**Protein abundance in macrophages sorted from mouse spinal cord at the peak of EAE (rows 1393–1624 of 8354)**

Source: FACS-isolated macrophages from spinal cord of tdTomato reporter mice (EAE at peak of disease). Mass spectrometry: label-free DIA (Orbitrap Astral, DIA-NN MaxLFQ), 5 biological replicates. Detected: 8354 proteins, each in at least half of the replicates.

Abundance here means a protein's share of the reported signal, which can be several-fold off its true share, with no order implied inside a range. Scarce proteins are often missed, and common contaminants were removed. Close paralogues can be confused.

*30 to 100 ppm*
symbol,protein name
Abi1,Abl interactor 1
Acad9,"Complex I assembly factor ACAD9, mitochondrial"
Acadvl,"Very long-chain specific acyl-CoA dehydrogenase, mitochondrial"
Acbd3,Golgi resident protein GCP60
Acox3,Peroxisomal acyl-coenzyme A oxidase 3
Acp1,Low molecular weight phosphotyrosine protein phosphatase
Adpgk,ADP-dependent glucokinase
Ago2,Protein argonaute-2
Aif1,Allograft inflammatory factor 1
Ak2,"Adenylate kinase 2, mitochondrial"
Akr7a2,Aflatoxin B1 aldehyde reductase member 2
Akt1,RAC-alpha serine/threonine-protein kinase
Aldh18a1,Delta-1-pyrroline-5-carboxylate synthase
Alg5,Dolichyl-phosphate beta-glucosyltransferase
Ap3d1,AP-3 complex subunit delta-1
Ap3m1,AP-3 complex subunit mu-1
Ap3s1,AP-3 complex subunit sigma-1
Apaf1,Apoptotic protease-activating factor 1
Apoh,Beta-2-glycoprotein 1
Arap1,"Arf-GAP with Rho-GAP domain, ANK repeat and PH domain-containing protein 1"
Arhgap15,Rho GTPase-activating protein 15
Arhgap30,Rho GTPase-activating protein 30
Arih1,E3 ubiquitin-protein ligase ARIH1
Arrb1,Beta-arrestin-1
Atp6ap1,V-type proton ATPase subunit S1
Atp6v1f,V-type proton ATPase subunit F
Baz1b,Tyrosine-protein kinase BAZ1B
C5ar1,C5a anaphylatoxin chemotactic receptor 1
Cactin,Splicing factor Cactin
Cad,Multifunctional protein CAD
Calhm6,Calcium homeostasis modulator protein 6
Cc2d1b,Coiled-coil and C2 domain-containing protein 1B
Ccar1,Cell division cycle and apoptosis regulator protein 1
Cd38,ADP-ribosyl cyclase/cyclic ADP-ribose hydrolase 1
Cd82,CD82 antigen
Cdk5rap3,CDK5 regulatory subunit-associated protein 3
Cfdp1,Craniofacial development protein 1
Cnn2,Calponin-2
Cnpy2,Protein canopy homolog 2
Cnpy3,Protein canopy homolog 3
Cog6,Conserved oligomeric Golgi complex subunit 6
Comt,Catechol O-methyltransferase
Cpsf6,Cleavage and polyadenylation specificity factor subunit 6
Cpt2,"Carnitine O-palmitoyltransferase 2, mitochondrial"
Crocc,Rootletin
Csf1r,Macrophage colony-stimulating factor 1 receptor
Csnk1a1,Casein kinase I isoform alpha
Ctnnbl1,Beta-catenin-like protein 1
Cyb5a,Cytochrome b5
Cyfip2,Cytoplasmic FMR1-interacting protein 2
Cyth4,Cytohesin-4
Dab2,Disabled homolog 2
Dad1,Dolichyl-diphosphooligosaccharide--protein glycosyltransferase subunit DAD1
Dazap1,DAZ-associated protein 1
Ddx46,Probable ATP-dependent RNA helicase DDX46
Ddx47,Probable ATP-dependent RNA helicase DDX47
Dld,"Dihydrolipoyl dehydrogenase, mitochondrial"
Dnaja2,DnaJ homolog subfamily A member 2
Dnm3,Dynamin-3
Dnpep,Aspartyl aminopeptidase
Dpm1,Dolichol-phosphate mannosyltransferase subunit 1
Dpp9,Dipeptidyl peptidase 9
Dusp3,Dual specificity protein phosphatase 3
Eci1,"Enoyl-CoA delta isomerase 1, mitochondrial"
Eea1,Early endosome antigen 1
Eif2a,Eukaryotic translation initiation factor 2A
Eif4b,Eukaryotic translation initiation factor 4B
Eif4g2,Eukaryotic translation initiation factor 4 gamma 2
Eif5,Eukaryotic translation initiation factor 5
Eif5b,Eukaryotic translation initiation factor 5B
Emc1,ER membrane protein complex subunit 1
Eml2,Echinoderm microtubule-associated protein-like 2
Eml4,Echinoderm microtubule-associated protein-like 4
Entpd1,Ectonucleoside triphosphate diphosphohydrolase 1
Epx,Eosinophil peroxidase
Ermp1,Endoplasmic reticulum metallopeptidase 1
Ethe1,"Persulfide dioxygenase ETHE1, mitochondrial"
Ewsr1,RNA-binding protein EWS
Farsa,Phenylalanine--tRNA ligase alpha subunit
Fhod1,FH1/FH2 domain-containing protein 1
Fkbp4,Peptidyl-prolyl cis-trans isomerase FKBP4
Fnbp1,Formin-binding protein 1
Fyb1,FYN-binding protein 1
G3bp2,Ras GTPase-activating protein-binding protein 2
Gabpa,GA-binding protein alpha chain
Galk2,N-acetylgalactosamine kinase
Gbp6,Guanylate-binding protein 6
Gcn1,Stalled ribosome sensor GCN1
Gdi1,Rab GDP dissociation inhibitor alpha
Git2,ARF GTPase-activating protein GIT2
Gls,"Glutaminase kidney isoform, mitochondrial"
Glyr1,Cytokine-like nuclear factor N-PAC
Gmppa,Mannose-1-phosphate guanylyltransferase regulatory subunit alpha
Gmpr2,GMP reductase 2
Gmps,GMP synthase [glutamine-hydrolyzing]
Gnaq,Guanine nucleotide-binding protein G(q) subunit alpha
Gne,Bifunctional UDP-N-acetylglucosamine 2-epimerase/N-acetylmannosamine kinase
Gpd1l,Glycerol-3-phosphate dehydrogenase 1-like protein
Gpr84,G-protein coupled receptor 84
Gusb,Beta-glucuronidase
H6pd,GDH/6PGL endoplasmic bifunctional protein
Ifi211,Interferon-activable protein 211
Ifit1,Antiviral innate immune response effector IFIT1
Ifit2,Interferon-induced protein with tetratricopeptide repeats 2
Ilk,Scaffold protein ILK
Impa2,Inositol monophosphatase 2
Ist1,IST1 homolog
Itpr1,"Inositol 1,4,5-trisphosphate-gated calcium channel ITPR1"
Kif2a,Kinesin-like protein KIF2A
Lactb,"Serine beta-lactamase-like protein LACTB, mitochondrial"
Lars1,"Leucine--tRNA ligase, cytoplasmic"
Lrch3,DISP complex protein LRCH3
Ltn1,E3 ubiquitin-protein ligase listerin
Luc7l3,Luc7-like protein 3
Lxn,Latexin
Ly6i,Lymphocyte antigen 6I
Map1s,Microtubule-associated protein 1S
Mapk15,Mitogen-activated protein kinase 15
Mcm7,DNA replication licensing factor MCM7
Metap2,Methionine aminopeptidase 2
Mical1,[F-actin]-monooxygenase MICAL1
Mpdu1,Mannose-P-dolichol utilization defect 1 protein
Mpp1,55 kDa erythrocyte membrane protein
Msh6,DNA mismatch repair protein Msh6
Myo9b,Unconventional myosin-IXb
Naip2,Baculoviral IAP repeat-containing protein 1b
Ncbp1,Nuclear cap-binding protein subunit 1
Ndufs7,"NADH dehydrogenase [ubiquinone] iron-sulfur protein 7, mitochondrial"
Nfkb1,Nuclear factor NF-kappa-B p105 subunit
Nmral1,NmrA-like family domain-containing protein 1
Nomo1,BOS complex subunit NOMO1
Npepl1,Probable aminopeptidase NPEPL1
Nploc4,Nuclear protein localization protein 4 homolog
Nrdc,Nardilysin
Nucb1,Nucleobindin-1
Nup93,Nuclear pore complex protein Nup93
Oasl1,2'-5'-oligoadenylate synthase-like protein 1
Osbp,Oxysterol-binding protein 1
Oxsr1,Serine/threonine-protein kinase OSR1
Pcca,"Propionyl-CoA carboxylase alpha chain, mitochondrial"
Pdcl3,Phosducin-like protein 3
Pfkm,"ATP-dependent 6-phosphofructokinase, muscle type"
Pik3cd,"Phosphatidylinositol 4,5-bisphosphate 3-kinase catalytic subunit delta isoform"
Pitpnb,Phosphatidylinositol transfer protein beta isoform
Plaa,Phospholipase A-2-activating protein
Plekhf1,Pleckstrin homology domain-containing family F member 1
Plekho2,Pleckstrin homology domain-containing family O member 2
Pml,Protein PML
Pnn,Pinin
Pon2,Serum paraoxonase/arylesterase 2
Pon3,Serum paraoxonase/lactonase 3
Ppa1,Inorganic pyrophosphatase
Ppp1r7,Protein phosphatase 1 regulatory subunit 7
Ppp1r9b,Neurabin-2
Ppp2r5a,Serine/threonine-protein phosphatase 2A 56 kDa regulatory subunit alpha isoform
Prcp,Lysosomal Pro-X carboxypeptidase
Prex1,"Phosphatidylinositol 3,4,5-trisphosphate-dependent Rac exchanger 1 protein"
Prpf38b,Pre-mRNA-splicing factor 38B
Prpf6,Pre-mRNA-processing factor 6
Prpsap2,Phosphoribosyl pyrophosphate synthase-associated protein 2
Psmb7,Proteasome subunit beta type-7
Psmc6,26S proteasome regulatory subunit 10B
Psmd4,26S proteasome non-ATPase regulatory subunit 4
Rab33b,Ras-related protein Rab-33B
Rab4b,Ras-related protein Rab-4B
Rab5b,Ras-related protein Rab-5B
Rabep2,Rab GTPase-binding effector protein 2
Rabgap1,Rab GTPase-activating protein 1
Raf1,RAF proto-oncogene serine/threonine-protein kinase
Rbbp5,Retinoblastoma-binding protein 5
Rdx,Radixin
Rftn1,Raftlin
Rheb,GTP-binding protein Rheb
Ripk3,Receptor-interacting serine/threonine-protein kinase 3
Rnmt,mRNA cap guanine-N(7) methyltransferase
Rpl22l1,Ribosomal protein eL22-like 1
Rraga,Ras-related GTP-binding protein A
Rragc,Ras-related GTP-binding protein C
Rras,Ras-related protein R-Ras
Safb,Scaffold attachment factor B1
Sart3,"Spliceosome associated factor 3, U4/U6 recycling protein"
Sdf2l1,Stromal cell-derived factor 2-like protein 1
Sec13,Protein SEC13 homolog
Sec23ip,SEC23-interacting protein
Selplg,P-selectin glycoprotein ligand 1
Sf3b2,Splicing factor 3B subunit 2
Sfxn1,Sideroflexin-1
Sh3bgrl,Adapter Sh3bgrl
Sirt2,NAD-dependent protein deacetylase sirtuin-2
Smad5,Mothers against decapentaplegic homolog 5
Smarcb1,SWI/SNF-related matrix-associated actin-dependent regulator of chromatin subfamily B member 1
Snap29,Synaptosomal-associated protein 29
Snrpa,U1 small nuclear ribonucleoprotein A
Snx12,Sorting nexin-12
Snx27,Sorting nexin-27
Snx6,Sorting nexin-6
Sord,Sorbitol dehydrogenase
Sp110,Sp110 nuclear body protein
Sptan1,"Spectrin alpha chain, non-erythrocytic 1"
Sptlc1,Serine palmitoyltransferase 1
Srp54,Signal recognition particle subunit SRP54
Srsf10,Serine/arginine-rich splicing factor 10
Stag2,Cohesin subunit SA-2
Stat2,Signal transducer and activator of transcription 2
Stat6,Signal transducer and transcription activator 6
Stk38,Serine/threonine-protein kinase 38
Sypl1,Synaptophysin-like protein 1
Tbxas1,Thromboxane-A synthase
Thy1,Thy-1 membrane glycoprotein
Tm9sf3,Transmembrane 9 superfamily member 3
Tm9sf4,Transmembrane 9 superfamily member 4
Tmed3,Transmembrane emp24 domain-containing protein 3
Tmed4,Transmembrane emp24 domain-containing protein 4
Tmem214,Transmembrane protein 214
Tmem30a,Cell cycle control protein 50A
Tns3,Tensin-3
Toe1,Target of EGR1 protein 1
Tomm40,Mitochondrial import receptor subunit TOM40 homolog
Tpr,Nucleoprotein TPR
Ubash3b,Ubiquitin-associated and SH3 domain-containing protein B
Ube2m,NEDD8-conjugating enzyme Ubc12
Ubr4,E3 ubiquitin-protein ligase UBR4
Ubtf,Nucleolar transcription factor 1
Ufm1,Ubiquitin-fold modifier 1
Usp15,Ubiquitin carboxyl-terminal hydrolase 15
Usp9x,Ubiquitin carboxyl-terminal hydrolase 9X
Vac14,Protein VAC14 homolog
Vps26b,Vacuolar protein sorting-associated protein 26B
Vps52,Vacuolar protein sorting-associated protein 52 homolog
Washc5,WASH complex subunit 5
Zc3h18,Zinc finger CCCH domain-containing protein 18
Zmpste24,CAAX prenyl protease 1 homolog